# Escherichia coli hycA, Formate hydrogenlyase regulatory protein HycA [P0AEV4]

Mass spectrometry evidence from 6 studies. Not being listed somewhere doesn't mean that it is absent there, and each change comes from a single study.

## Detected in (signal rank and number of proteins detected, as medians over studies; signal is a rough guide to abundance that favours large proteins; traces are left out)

- cultured cells (Escherichia coli with Eggerthella lenta)  #870 of 1300 (1 study)
- biofilm  #1500 of 2400 (1 study)

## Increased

- tusA deletion vs wild type, in Escherichia coli BW25113 cells grown anaerobically in LB with nitrate: quantified only in ΔtusA (n=3)

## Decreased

- human serum vs RPMI medium, 2 h, in Escherichia coli clinical strain MS14384 cells: 1.9x (n=6)
- fur deletion vs wild type, anaerobic growth, in uropathogenic Escherichia coli CFT073 cells grown in MOPS glucose minimal medium: 5.6x (n=3)
- fur ryhB double deletion vs wild type, anaerobic growth, in uropathogenic Escherichia coli CFT073 cells grown in MOPS glucose minimal medium: 3.9x (n=3)
- aerobic vs anaerobic growth, wild type, in uropathogenic Escherichia coli CFT073 cells grown in MOPS glucose minimal medium: quantified only in WT anaerobic (n=3)
- 2,2'-dipyridyl (iron chelation) vs no chelator, in tusA deletion, in Escherichia coli BW25113 cells grown anaerobically in LB with nitrate: 2.6x (n=3)

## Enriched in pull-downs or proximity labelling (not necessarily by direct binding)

- DXPS-ABP 1 adduct pull-down vs biotin control, in pull-downs from Escherichia coli MG1655 lysate with immobilized DXPS-ABP 1 adducts: 4x (n=3, technical repeats)